Os03g0135300 (glutathione transferase) in Oryza sativa

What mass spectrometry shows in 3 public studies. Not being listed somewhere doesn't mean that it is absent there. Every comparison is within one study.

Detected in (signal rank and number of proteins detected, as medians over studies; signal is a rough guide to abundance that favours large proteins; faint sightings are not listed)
- seedling; #360 of 4200 (1 study)
- leaf; #1100 of 7700 (2 studies, 340 to 1800)
- seed; #1100 of 6000 (1 study)

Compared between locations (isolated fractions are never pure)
- Oryza sativa; seed vs leaf: 1.9x higher (n=3)